# Homo sapiens ZBTB45 Zinc finger and BTB domain-containing protein 45 [Q96K62]

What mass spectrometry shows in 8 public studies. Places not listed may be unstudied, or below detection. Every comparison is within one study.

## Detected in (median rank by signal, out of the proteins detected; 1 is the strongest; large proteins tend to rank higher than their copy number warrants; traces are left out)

• Merkel cell carcinoma xenograft tumor (Homo sapiens with Mus musculus) [rank 6100 of 11000 (1 study)]
• D283 Med cells [rank 6600 of 9600 (1 study)]

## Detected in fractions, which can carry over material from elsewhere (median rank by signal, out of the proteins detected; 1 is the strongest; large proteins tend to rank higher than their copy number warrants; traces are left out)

• foreskin fibroblasts, nucleus [rank 1300 of 4500 (1 study)]

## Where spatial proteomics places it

• cytosol (UniProt gives nucleus) [SGBS preadipocytes]

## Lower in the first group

• DMAG-17 (3 days) vs untreated — proliferative early-passage human IMR90 lung fibroblasts — 2.3× (n=3)
• serum starvation (0.01% FBS, 1 day) vs complete medium — proliferative early-passage human IMR90 lung fibroblasts — 2.1× (n=3)
• temozolomide for 10 days vs untreated — human U251 glioblastoma cells under continuous temozolomide treatment — 1.7× (n=5)

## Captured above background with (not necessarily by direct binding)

• guanidine-extracted ECM-enriched fraction vs tissue lysis buffer soluble fraction — engineered vascular tissues (fibrin-based 3D hydrogels) from primary human aortic smooth muscle cells, deglycosylated — quantified only in GuHCl ECM (n=7)

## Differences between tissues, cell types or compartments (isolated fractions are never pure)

• nuclear vs cytoplasmic fraction, mock-infected — Homo sapiens foreskin fibroblasts — quantified only in Nucleus mock (n=3)

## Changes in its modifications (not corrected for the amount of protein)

• S426 phosphorylation (Q96K62): 30 min anti-IgM stimulation vs unstimulated, both with DMSO solvent — human BL-2 Burkitt lymphoma cells — 1.5× higher (n=2)
• T419 phosphorylation (Q96K62): 30 min anti-IgM stimulation vs unstimulated, both with DMSO solvent — human BL-2 Burkitt lymphoma cells — 2.7× higher (n=2)
• Y418 phosphorylation (Q96K62): 30 min anti-IgM stimulation vs unstimulated, both with DMSO solvent — human BL-2 Burkitt lymphoma cells — 1.6× higher (n=2)